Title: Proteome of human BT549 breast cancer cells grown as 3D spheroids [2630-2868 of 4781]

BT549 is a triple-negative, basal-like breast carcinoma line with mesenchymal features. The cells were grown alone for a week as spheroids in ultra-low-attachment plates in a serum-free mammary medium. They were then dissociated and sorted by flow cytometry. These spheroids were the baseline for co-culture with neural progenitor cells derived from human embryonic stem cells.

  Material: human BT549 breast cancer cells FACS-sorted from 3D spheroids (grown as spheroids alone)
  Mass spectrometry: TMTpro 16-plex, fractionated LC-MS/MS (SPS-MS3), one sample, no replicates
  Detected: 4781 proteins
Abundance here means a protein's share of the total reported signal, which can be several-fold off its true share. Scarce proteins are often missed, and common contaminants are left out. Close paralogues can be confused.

rank	gene name	amount (ppm)
2630	MAP1S	48
2631	CUTA	48
2632	ADGRE5	48
2633	ARHGEF12	48
2634	ZNF318	48
2635	SPART	48
2636	BTAF1	48
2637	MRPS25	48
2638	GRK2	48
2639	DERA	48
2640	GAMT	48
2641	GPHN	48
2642	PARD3	48
2643	SLC2A1	48
2644	IQGAP3	48
2645	HSP90AA4P	48
2646	PIH1D1	48
2647	KIF3B	48
2648	SURF6	48
2649	DCP1A	48
2650	MINK1	48
2651	LOXL2	48
2652	MRPL17	48
2653	WDR4	48
2654	CWC22	48
2655	GTF3C1	47
2656	EXOC5	47
2657	GGPS1	47
2658	PPP3CA	47
2659	DIP2B	47
2660	PRCC	47
2661	MICAL3	47
2662	HLA-C	47
2663	HS2ST1	47
2664	NAA35	47
2665	SHMT1	47
2666	EXOC1	47
2667	STAT2	47
2668	USP13	47
2669	USP28	47
2670	OARD1	47
2671	UQCRFS1	47
2672	ARL8A	47
2673	NCAPG	47
2674	SLC25A5	47
2675	S100A6	47
2676	SCAF4	47
2677	OCRL	47
2678	DDX59	46
2679	STAG1	46
2680	CHMP7	46
2681	NCDN	46
2682	RABAC1	46
2683	PRKAR2B	46
2684	TGFBI	46
2685	CSNK1D	46
2686	ARMT1	46
2687	STXBP1	46
2688	RPS27L	46
2689	HDHD2	46
2690	AHR	46
2691	PRKAG1	46
2692	AP1S1	46
2693	ACOT8	46
2694	FHOD1	46
2695	FADD	46
2696	RNF31	46
2697	SERPINE1	46
2698	NDUFA9	46
2699	LZTFL1	46
2700	CCNT1	46
2701	ELOC	46
2702	TAF2	45
2703	EXOSC9	45
2704	PAK1IP1	45
2705	ZW10	45
2706	TACC3	45
2707	RNF2	45
2708	UTP6	45
2709	PPM1B	45
2710	OAS3	45
2711	NSA2	45
2712	NCKIPSD	45
2713	ATP6V0D1	45
2714	DDOST	45
2715	SMARCE1	45
2716	CLTA	45
2717	PRKACA	45
2718	C11orf98	45
2719	ANP32A	45
2720	PRKCI	45
2721	CLASP2	45
2722	PTPN2	44
2723	PDE12	44
2724	VPS33B	44
2725	EPB41L1	44
2726	COMMD1	44
2727	GALM	44
2728	ADD3	44
2729	TTC5	44
2730	ETHE1	44
2731	TRIM3	44
2732	ELAPOR1	44
2733	CLEC16A	44
2734	RAC2	44
2735	ZC3H7A	44
2736	ASB6	44
2737	CYFIP1	44
2738	TOM1	44
2739	WASL	44
2740	CDK7	44
2741	WIZ	43
2742	HMGA1	43
2743	ACADSB	43
2744	NISCH	43
2745	TPBG	43
2746	LLGL2	43
2747	HSPA13	43
2748	CHMP1A	43
2749	PDE4DIP	43
2750	PUM1	43
2751	NDUFA10	43
2752	ARK2N	43
2753	DPCD	43
2754	IKBKG	43
2755	CCZ1	43
2756	SYNRG	43
2757	PDHX	43
2758	TUT7	43
2759	EIF2B5	43
2760	NOP14	43
2761	AP1M2	43
2762	PANK1	43
2763	TMEM59	43
2764	A1CF	43
2765	EGFR	43
2766	UPP1	43
2767	TAB1	43
2768	GEMIN4	42
2769	LSM12	42
2770	ITGAV	42
2771	SNX30	42
2772	POGLUT3	42
2773	MTMR1	42
2774	METTL26	42
2775	STAMBPL1	42
2776	SCAMP3	42
2777	MAGI1	42
2778	PHLDB2	42
2779	AKAP8	42
2780	ICAM1	42
2781	LXN	42
2782	NT5DC2	42
2783	ESF1	42
2784	TCEAL6	42
2785	PLEKHF1	42
2786	MRPL58	42
2787	ARL6IP4	42
2788	PDCL	42
2789	PKP3	42
2790	STAM	42
2791	TAF6	42
2792	TRIM16	42
2793	ZNFX1	42
2794	MLLT1	42
2795	RPUSD2	42
2796	MRPL48	42
2797	PRKCD	42
2798	FRYL	42
2799	ATP1B1	41
2800	CHMP1B	41
2801	NSL1	41
2802	WASHC4	41
2803	EPN3	41
2804	MOCS3	41
2805	DCAF1	41
2806	ATRIP	41
2807	MRPL22	41
2808	SAMD4B	41
2809	CALCOCO2	41
2810	CLK2	41
2811	LRP1	41
2812	MRPS9	41
2813	TOMM70	41
2814	RBFOX2	41
2815	CASP6	41
2816	GSDMD	41
2817	GNB1L	41
2818	HECTD3	41
2819	RB1CC1	41
2820	ARHGAP5	41
2821	NACC1	41
2822	CA12	41
2823	CEP250	41
2824	SNCG	41
2825	IL6ST	40
2826	ATF7IP	40
2827	NEDD4L	40
2828	PGP	40
2829	HDHD3	40
2830	RIGI	40
2831	SNAP29	40
2832	NUDT2	40
2833	NMD3	40
2834	DPF2	40
2835	WBP4	40
2836	STXBP2	40
2837	C17orf75	40
2838	HOOK1	40
2839	SLU7	40
2840	RNF25	40
2841	PDLIM4	40
2842	DPH2	40
2843	RILPL1	40
2844	NAPRT	40
2845	SRA1	39
2846	RBM7	39
2847	CLN5	39
2848	ANAPC2	39
2849	VPS52	39
2850	ARAF	39
2851	GNL2	39
2852	UPF2	39
2853	CDH1	39
2854	ARFIP2	39
2855	NAPG	39
2856	LYRM7	39
2857	ANAPC1	39
2858	ABHD12	39
2859	RSF1	39
2860	HAUS6	39
2861	SULT2B1	39
2862	VAV2	39
2863	NOL6	39
2864	RCL1	39
2865	NHP2	39
2866	BECN1	39
2867	WDR55	39
2868	ERCC6L	39